# cul-1 (Cullin-1), Caenorhabditis elegans [Q17389]

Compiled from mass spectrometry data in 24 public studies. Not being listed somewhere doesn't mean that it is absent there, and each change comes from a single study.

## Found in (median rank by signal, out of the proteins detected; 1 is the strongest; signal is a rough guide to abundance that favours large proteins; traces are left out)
- young adult: rank 660 of 5200 (2 studies, 370 to 940)
- embryo: rank 600 of 1900 (1 study)
- whole animal: rank 1000 of 5000 (3 studies, 930 to 1700)
- whole body: rank 1300 of 5100 (7 studies, 610 to 2300)
- dauer larva: rank 1200 of 3100 (1 study)
- larva: rank 1200 of 3300 (1 study)
- whole organism: rank 1500 of 4100 (6 studies, 1100 to 1800)
- L4 larva: rank 2400 of 6000 (1 study)
- gravid adult: rank 1800 of 3400 (1 study)
- gonad: rank 1500 of 2500 (1 study)

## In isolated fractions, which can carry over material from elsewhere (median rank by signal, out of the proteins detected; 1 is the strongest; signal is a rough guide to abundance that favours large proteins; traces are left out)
- whole animal, insoluble fraction: rank 890 of 3900 (1 study)

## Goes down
- soluble fraction of lysate from non-synchronized hsp-17 deletion Caenorhabditis elegans heated at 37 °C | added Hsp17 vs no added chaperone | 2.6-fold (n=4)
- soluble fraction of lysate from non-synchronized hsp-17 deletion Caenorhabditis elegans heated at 37 °C | added Sip1 vs no added chaperone | 4-fold (n=4)
- whole adult C. elegans worms | day 5 vs day 1 of adulthood, wild type | 1.8-fold (n=4)
- whole adult C. elegans worms | day 15 vs day 1 of adulthood, wild type | 4.3-fold (n=4)

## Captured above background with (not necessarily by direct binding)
- immunoprecipitates from wild-type Caenorhabditis elegans at day 5 of adulthood | anti-Lys48-linked polyubiquitin IP vs anti-FLAG control IP | quantified only in K48 polyUb IP (n=3)
- antiserum co-immunoprecipitations from lysate of mixed-stage Caenorhabditis elegans worms | Sip1 pull-down vs pre-immune serum control, at 20 °C | 3.6-fold (n=3)
- antiserum co-immunoprecipitations from lysate of mixed-stage Caenorhabditis elegans worms | Hsp16.2 pull-down vs pre-immune serum control, at 20 °C | 4.8-fold (n=3)

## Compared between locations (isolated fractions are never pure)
- Caenorhabditis elegans | gonad vs intestine, tissue pooled from five worms | 27-fold higher (n=4)